# Escherichia coli SsrA-binding protein (smpB)

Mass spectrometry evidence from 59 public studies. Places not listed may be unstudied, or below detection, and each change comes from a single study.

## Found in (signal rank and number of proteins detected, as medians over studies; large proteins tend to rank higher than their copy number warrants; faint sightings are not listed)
cultured cells (Escherichia coli with Escherichia phage hildybeyeler) | no. 670 of 2400 (1 study)
cultured cells (Escherichia coli with Escherichia virus T7) | no. 840 of 2700 (1 study)
biofilm | no. 800 of 2100 (2 studies, 660 to 940)
cultured cells | no. 790 of 1900 (43 studies, middle half 580 to 950)
cultured cells (Escherichia coli with Piromyces finnis) | no. 1100 of 1600 (1 study)

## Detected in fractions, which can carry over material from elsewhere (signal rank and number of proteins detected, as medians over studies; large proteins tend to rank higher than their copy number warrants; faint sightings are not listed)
cultured cells, OOPS interphase | no. 81 of 470 (1 study)
cultured cells, 50S ribosomal subunits | no. 92 of 560 (1 study)
cultured cells, ribosomes | no. 100 of 460 (2 studies, 63 to 140)
cultured cells, soluble high molecular weight fraction | no. 260 of 1800 (1 study)
cultured cells, 20S particles | no. 220 of 1100 (1 study)
cultured cells, membrane vesicles, gradient fraction 2 | no. 200 of 760 (1 study)
cultured cells, 30S ribosomal particles | no. 240 of 1000 (1 study)
cultured cells, 40S particles | no. 260 of 1000 (1 study)
cultured cells, soluble fraction | no. 480 of 2100 (1 study)
cultured cells, membrane vesicles, gradient fraction 11 | no. 530 of 1900 (1 study)
cultured cells, insoluble fraction | no. 580 of 2200 (1 study)

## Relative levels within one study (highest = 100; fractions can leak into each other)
fractions of cultured cells: membrane vesicles, gradient fraction 2 100, membrane vesicles, gradient fraction 11 62, membrane vesicles, gradient fraction 8 54, membrane vesicles, gradient fraction 10 50, down to membrane vesicles, gradient fraction 4 28

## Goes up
soft HA gel (44 Pa) vs stiffer HA gel (2 kPa), in Escherichia coli K-12 cells adhered for 3 h to hyaluronic acid hydrogels: 2.5-fold (n=3)
nitroxoline-resistant mutant M7 vs wild type, in Escherichia coli ATCC 25922 grown to early stationary phase in Mueller-Hinton broth: 1.6-fold (n=4)
nitroxoline-resistant mutant M10 vs wild type, in Escherichia coli ATCC 25922 grown to early stationary phase in Mueller-Hinton broth: 1.7-fold (n=4)
evolved K4Me2 vs K4e parental strain, during mevalonate production, in engineered formatotrophic Escherichia coli K4 strains carrying the mevalonate pathway plasmid: 2-fold (n=4)
glucose plus casamino acids vs glucose only, strain LY177, in Escherichia coli cells grown in M9 minimal medium: 1.8-fold (n=3)

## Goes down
90 min outgrowth vs stationary phase (0 min), in Escherichia coli K-12 cells growing in LB: 4.1-fold (n=2)
RNase digestion vs no RNase, in OOPS interphase (protein-RNA adducts) from UV-cross-linked Escherichia coli cells: 1.8-fold (n=4)
tusA deletion vs wild type, in Escherichia coli BW25113 cells grown anaerobically in LB with nitrate: 1.8-fold (n=3)
mnmA deletion vs wild type, in Escherichia coli BW25113 cells grown anaerobically in LB with nitrate: 1.8-fold (n=3)

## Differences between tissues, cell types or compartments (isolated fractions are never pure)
outer membrane vesicles vs parent whole bacteria, in Escherichia coli cultured cells: 3.2-fold higher (n=3)